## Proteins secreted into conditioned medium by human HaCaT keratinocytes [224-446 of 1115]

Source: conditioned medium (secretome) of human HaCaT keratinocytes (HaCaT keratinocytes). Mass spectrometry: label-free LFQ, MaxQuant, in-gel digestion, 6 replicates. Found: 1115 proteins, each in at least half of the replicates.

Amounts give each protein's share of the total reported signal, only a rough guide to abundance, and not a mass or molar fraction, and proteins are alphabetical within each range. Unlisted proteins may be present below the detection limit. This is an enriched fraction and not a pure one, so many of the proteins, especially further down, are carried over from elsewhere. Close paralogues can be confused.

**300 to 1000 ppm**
symbol	name	known_location
ACLY	ATP-citrate synthase	cytoplasm and cytosol
ACTR2	Actin-related protein 2	cytoplasm and cytoskeleton
ACTR3	Actin-related protein 3	cytoplasm and cytoskeleton
ADAM10	Disintegrin and metalloproteinase domain-containing protein 10	cell membrane and Golgi
ADH5	Alcohol dehydrogenase class-3	cytoplasm
ADSS2	Adenylosuccinate synthetase isozyme 2	cytoplasm and mitochondrion
AKR1A1	Aldo-keto reductase family 1 member A1	cytoplasm and cytosol
AKR1B1	Aldo-keto reductase family 1 member B1	cytoplasm
ANXA1	Annexin A1	nucleus and cytoplasm
APEH	Acylamino-acid-releasing enzyme	cytoplasm
API5	Apoptosis inhibitor 5	nucleus and cytoplasm
ARHGDIA	Rho GDP-dissociation inhibitor 1	cytoplasm
ARPC2	Actin-related protein 2/3 complex subunit 2	cytoplasm and cytoskeleton
ARPC4	Actin-related protein 2/3 complex subunit 4	cytoplasm and cytoskeleton
ATP1A1	Sodium/potassium-transporting ATPase subunit alpha-1	cell membrane and basolateral cell membrane
ATP6V1A	V-type proton ATPase catalytic subunit A	cytoplasm and cytosol
ATRN	Attractin	cell membrane and secreted
B4DUV1	Fibulin-1	
BMP1	Bone morphogenetic protein 1	Golgi and secreted
C0LQF2	Deoxyribonuclease-2-alpha	
CACYBP	Calcyclin-binding protein	nucleus and cytoplasm
CANT1	Soluble calcium-activated nucleotidase 1	endoplasmic reticulum and Golgi
CAPG	Macrophage-capping protein	nucleus and cytoplasm
CAPZA1	F-actin-capping protein subunit alpha-1	cytoplasm and cytoskeleton
CAPZB	F-actin-capping protein subunit beta	cytoplasm and cytoskeleton
CARS1	Cysteine--tRNA ligase, cytoplasmic	cytoplasm
CCT2	T-complex protein 1 subunit beta	cytoplasm
CCT3	T-complex protein 1 subunit gamma	cytoplasm
CCT4	T-complex protein 1 subunit delta	cytoplasm and melanosome
CCT5	T-complex protein 1 subunit epsilon	cytoplasm and cytoskeleton
CCT6A	T-complex protein 1 subunit zeta	cytoplasm
CCT7	T-complex protein 1 subunit eta	cytoplasm
COL12A1	Collagen alpha-1(XII) chain	secreted and extracellular space
COL4A2	Collagen alpha-2(IV) chain	secreted and extracellular space
COL7A1	Collagen alpha-1(VII) chain	secreted and extracellular space
CORO1C	Coronin-1C	cell membrane and cell projection
COTL1	Coactosin-like protein	cytoplasm and cytoskeleton
CROCC	Rootletin	cytoplasm and cytoskeleton
CSE1L	Exportin-2	cytoplasm and nucleus
CTNNA1	Catenin alpha-1	cytoplasm and cytoskeleton
CTSL	Procathepsin L	lysosome and apical cell membrane
CTSZ	Cathepsin Z	lysosome
CYCS	Cytochrome c	mitochondrion
DARS1	Aspartate--tRNA ligase, cytoplasmic	cytoplasm and cytosol
DDR1	Epithelial discoidin domain-containing receptor 1	cell membrane and secreted
DPYSL2	Dihydropyrimidinase-related protein 2	cytoplasm and cytosol
DSP	Desmoplakin	cell junction and desmosome
DSTN	Destrin	
EEF1D	Elongation factor 1-delta	nucleus
EFNA1	Ephrin-A1	cell membrane and secreted
EIF2S3/EIF2S3B	Eukaryotic translation initiation factor 2 subunit 3	cytoplasm and cytosol
EIF3B	Eukaryotic translation initiation factor 3 subunit B	cytoplasm and stress granule
EIF6	Eukaryotic translation initiation factor 6	cytoplasm and nucleus
EPHB3	Ephrin type-B receptor 3	cell membrane and cell projection
ERP44	Endoplasmic reticulum resident protein 44	endoplasmic reticulum
EXT2	Exostosin-2	Golgi and endoplasmic reticulum
FBP1	Fructose-1,6-bisphosphatase 1	
FDPS	Farnesyl pyrophosphate synthase	cytoplasm
FST	Follistatin	secreted and nucleus
G6PD	Glucose-6-phosphate 1-dehydrogenase	cytoplasm and cytosol
GALNT2	Polypeptide N-acetylgalactosaminyltransferase 2	Golgi and secreted
GALNT5	Polypeptide N-acetylgalactosaminyltransferase 5	Golgi
GARS1	Glycine--tRNA ligase	cytoplasm and cell projection
GAS6	Growth arrest-specific protein 6	secreted
GBA1	Lysosomal acid glucosylceramidase	lysosome
GDI1	Rab GDP dissociation inhibitor alpha	cytoplasm and Golgi
GGCT	Gamma-glutamylcyclotransferase	
GLOD4	Glyoxalase domain-containing protein 4	mitochondrion
GLRX3	Glutaredoxin-3	cytoplasm and cytosol
GM2A	Ganglioside GM2 activator	lysosome
GNS	N-acetylglucosamine-6-sulfatase	lysosome
GRN	Progranulin	secreted and lysosome
GSR	Glutathione reductase, mitochondrial	mitochondrion and cytoplasm
GSTO1	Glutathione S-transferase omega-1	cytoplasm and cytosol
H2AC20/H2AC18/H2AC14/…	Histone H2A type 2-C	nucleus and chromosome
H2BC13/H2BC14/H2BC15/…	Histone H2B type 1-L	nucleus and chromosome
HARS1	Histidine--tRNA ligase, cytoplasmic	cytoplasm
HDGF	Hepatoma-derived growth factor	nucleus and cytoplasm
HK1	Hexokinase-1	mitochondrion and cytoplasm
HLA-A	HLA class I histocompatibility antigen, A alpha chain	cell membrane and endoplasmic reticulum
HNRNPC	Heterogeneous nuclear ribonucleoproteins C1/C2	nucleus
HNRNPD	Heterogeneous nuclear ribonucleoprotein D0	nucleus and cytoplasm
HNRNPK	Heterogeneous nuclear ribonucleoprotein K	cytoplasm and nucleus
HSPA1L	Heat shock 70 kDa protein 1-like	
HSPB1	Heat shock protein beta-1	cytoplasm and nucleus
HSPD1	60 kDa heat shock protein, mitochondrial	mitochondrion
IGF2R	Cation-independent mannose-6-phosphate receptor	Golgi and endosome membrane
ILF2	Interleukin enhancer-binding factor 2	nucleus and nucleolus
IPO5	Importin-5	cytoplasm and nucleus
ITGA6	Integrin alpha-6	cell membrane
ITGB4	Integrin beta-4	cell membrane and cell junction
KLK11	Kallikrein-11	secreted and Golgi
KLK7	Kallikrein-7	secreted
KPNB1	Importin subunit beta-1	cytoplasm and nucleus
KRT10	Keratin, type I cytoskeletal 10	secreted and extracellular space
KTN1	Kinectin	endoplasmic reticulum
LAP3	Cytosol aminopeptidase	cytoplasm
LDLR	Low-density lipoprotein receptor	cell membrane and membrane
LGALS3	Galectin-3	cytoplasm and nucleus
LIMA1	LIM domain and actin-binding protein 1	cytoplasm and cell junction
LMAN2	Vesicular integral-membrane protein VIP36	endoplasmic reticulum and Golgi
LMNB1	Lamin-B1	nucleus
LMNB2	Lamin-B2	nucleus
LRP1	Prolow-density lipoprotein receptor-related protein 1	cell membrane and membrane
LSR	Lipolysis-stimulated lipoprotein receptor	cell membrane and cell junction
MAN2A1	Alpha-mannosidase 2	Golgi
MAT2A	S-adenosylmethionine synthase isoform type-2	
MET	Hepatocyte growth factor receptor	membrane and secreted
MIF	Macrophage migration inhibitory factor	secreted and cytoplasm
MINPP1	Multiple inositol polyphosphate phosphatase 1	endoplasmic reticulum and secreted
MMP10	Stromelysin-2	secreted and extracellular space
MMP14	Matrix metalloproteinase-14	cell membrane and melanosome
MTHFD1	C-1-tetrahydrofolate synthase, cytoplasmic	cytoplasm
NARS1	Asparagine--tRNA ligase, cytoplasmic	cytoplasm
NASP	Nuclear autoantigenic sperm protein	cytoplasm and nucleus
NECTIN1	Nectin-1	cell membrane and cell junction
NECTIN4	Nectin-4	cell membrane and cell junction
NIBAN2	Protein Niban 2	cytoplasm and cytosol
NSFL1C	NSFL1 cofactor p47	nucleus and Golgi
NUCB1	Nucleobindin-1	Golgi and cytoplasm
NUDT5	ADP-sugar pyrophosphatase	nucleus
NUMA1	Nuclear mitotic apparatus protein 1	nucleus and nucleoplasm
OLA1	Obg-like ATPase 1	cytoplasm and nucleus
OTUB1	Ubiquitin thioesterase OTUB1	cytoplasm
PAFAH1B1	Platelet-activating factor acetylhydrolase IB subunit beta	cytoplasm and cytoskeleton
PARP1	Poly [ADP-ribose] polymerase 1	chromosome and nucleus
PCBP1	Poly(rC)-binding protein 1	nucleus and cytoplasm
PCDH1	Protocadherin-1	cell junction and cell membrane
PCNA	Proliferating cell nuclear antigen	nucleus
PCSK5	Proprotein convertase subtilisin/kexin type 5	secreted and endomembrane system
PDCD6IP	Programmed cell death 6-interacting protein	cytoplasm and cytosol
PDIA6	Protein disulfide-isomerase A6	endoplasmic reticulum and cell membrane
PDLIM1	PDZ and LIM domain protein 1	cytoplasm and cytoskeleton
PGLS	6-phosphogluconolactonase	cytoplasm
PLTP	Phospholipid transfer protein	secreted and nucleus
PLXNB2	Plexin-B2	cell membrane
PPA1	Inorganic pyrophosphatase	cytoplasm
PPL	Periplakin	cell junction and desmosome
PPP1CA	Serine/threonine-protein phosphatase PP1-alpha catalytic subunit	cytoplasm and nucleus
PPP2R1A	Serine/threonine-protein phosphatase 2A 65 kDa regulatory subunit A alpha isoform	cytoplasm and nucleus
PRCP	Lysosomal Pro-X carboxypeptidase	lysosome
PRDX2	Peroxiredoxin-2	cytoplasm
PRKCSH	Glucosidase 2 subunit beta	endoplasmic reticulum
PRMT1	Protein arginine N-methyltransferase 1	nucleus and nucleoplasm
PRPF19	Pre-mRNA-processing factor 19	nucleus and nucleoplasm
PRSS22	Brain-specific serine protease 4	secreted
PSMB2	Proteasome subunit beta type-2	cytoplasm and nucleus
PSMB3	Proteasome subunit beta type-3	cytoplasm and nucleus
PSMB4	Proteasome subunit beta type-4	cytoplasm and nucleus
PSMB6	Proteasome subunit beta type-6	cytoplasm and nucleus
PSMB7	Proteasome subunit beta type-7	cytoplasm and nucleus
PTBP1	Polypyrimidine tract-binding protein 1	nucleus
PTPRK	Receptor-type tyrosine-protein phosphatase kappa	cell junction and adherens junction
PYGM	Glycogen phosphorylase, muscle form	
RAB11B/RAB11A	Ras-related protein Rab-11B	recycling endosome membrane and cytoplasmic vesicle
RACK1	Small ribosomal subunit protein RACK1	cell membrane and cytoplasm
RBBP4	Histone-binding protein RBBP4	nucleus and chromosome
RCC2	Protein RCC2	nucleus and nucleolus
RDX	Radixin	cell membrane and cytoplasm
RNH1	Ribonuclease inhibitor	cytoplasm and nucleus
RPL12	Large ribosomal subunit protein uL11	cytoplasm
RPL5	Large ribosomal subunit protein uL18	cytoplasm and nucleus
RPLP0	Large ribosomal subunit protein uL10	nucleus and cytoplasm
RPSA	Small ribosomal subunit protein uS2	cell membrane and cytoplasm
RUVBL1	RuvB-like 1	nucleus and nucleoplasm
RUVBL2	RuvB-like 2	nucleus and nucleoplasm
SDF4	45 kDa calcium-binding protein	Golgi and cytoplasm
SEMA4B	Semaphorin-4B	membrane
SEPTIN2	Septin-2	cytoplasm and cytoskeleton
SET/SETSIP	Protein SET	cytoplasm and cytosol
SF3A1	Splicing factor 3A subunit 1	nucleus
SFPQ	Splicing factor, proline- and glutamine-rich	nucleus and cytoplasm
SOD1	Superoxide dismutase [Cu-Zn]	cytoplasm and nucleus
SORD	Sorbitol dehydrogenase	mitochondrion and cell projection
SORL1	Sortilin-related receptor	Golgi and endosome membrane
STIP1	Stress-induced-phosphoprotein 1	cytoplasm and nucleus
SUPT16H	FACT complex subunit SPT16	nucleus and chromosome
SYNCRIP	Heterogeneous nuclear ribonucleoprotein Q	cytoplasm and microsome
TACSTD2	Tumor-associated calcium signal transducer 2	membrane
TAGLN2	Transgelin-2	
TARS1	Threonine--tRNA ligase 1, cytoplasmic	cytoplasm
TCP1	T-complex protein 1 subunit alpha	cytoplasm and cytosol
THOP1	Thimet oligopeptidase	cytoplasm
TPP2	Tripeptidyl-peptidase 2	cytoplasm and nucleus
TRIM28	Transcription intermediary factor 1-beta	nucleus
TRIM29	Tripartite motif-containing protein 29	cytoplasm and lysosome
TXN	Thioredoxin	nucleus and cytoplasm
TXNDC17	Thioredoxin domain-containing protein 17	cytoplasm
TXNRD1	Thioredoxin reductase 1, cytoplasmic	cytoplasm and nucleus
WARS1	Tryptophan--tRNA ligase, cytoplasmic	cytoplasm
WDR1	WD repeat-containing protein 1	cytoplasm and cytoskeleton
XRCC5	X-ray repair cross-complementing protein 5	nucleus and nucleolus
XRCC6	X-ray repair cross-complementing protein 6	nucleus and chromosome
YWHAB	14-3-3 protein beta/alpha	cytoplasm and melanosome
YWHAH	14-3-3 protein eta	
YWHAQ	14-3-3 protein theta	cytoplasm

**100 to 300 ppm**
gene	description	known_location
ARPC1B	Actin-related protein 2/3 complex subunit 1B	cytoplasm and cytoskeleton
CAPN1	Calpain-1 catalytic subunit	cytoplasm and cell membrane
COL17A1	Collagen alpha-1(XVII) chain	cell junction and hemidesmosome
CTTN	Src substrate cortactin	cytoplasm and cytoskeleton
EIF3L	Eukaryotic translation initiation factor 3 subunit L	cytoplasm
F11R	Junctional adhesion molecule A	cell junction and tight junction
FAT1	Protocadherin Fat 1	cell membrane and nucleus
GLUD1/GLUD2	Glutamate dehydrogenase 1, mitochondrial	mitochondrion and endoplasmic reticulum
GNPDA1	Glucosamine-6-phosphate deaminase 1	cytoplasm
HMGB1/HMGB1P1	High mobility group protein B1	nucleus and chromosome
HNRNPAB	Heterogeneous nuclear ribonucleoprotein A/B	nucleus and cytoplasm
HPRT1	Hypoxanthine-guanine phosphoribosyltransferase	cytoplasm
IPO7	Importin-7	cytoplasm and nucleus
KCTD12	BTB/POZ domain-containing protein KCTD12	presynaptic cell membrane and postsynaptic cell membrane
MAGOHB/MAGOH	Protein mago nashi homolog 2	nucleus
MANBA	Beta-mannosidase	lysosome
NIT2	Omega-amidase NIT2	cytoplasm
PAICS	Bifunctional phosphoribosylaminoimidazole carboxylase/phosphoribosylaminoimidazole succinocarboxamide synthetase	
PGM1	Phosphoglucomutase-1	cytoplasm
PGM2	Phosphopentomutase	cytoplasm and cytosol
RARS1	Arginine--tRNA ligase, cytoplasmic	cytoplasm and cytosol
SEMA5A	Semaphorin-5A	membrane
SERPINE1	Plasminogen activator inhibitor 1	secreted
SNRPD1	Small nuclear ribonucleoprotein Sm D1	cytoplasm and cytosol
TPR	Nucleoprotein TPR	nucleus and nuclear pore complex
TXNDC5	Thioredoxin domain-containing protein 5	endoplasmic reticulum
VPS35	Vacuolar protein sorting-associated protein 35	cytoplasm and membrane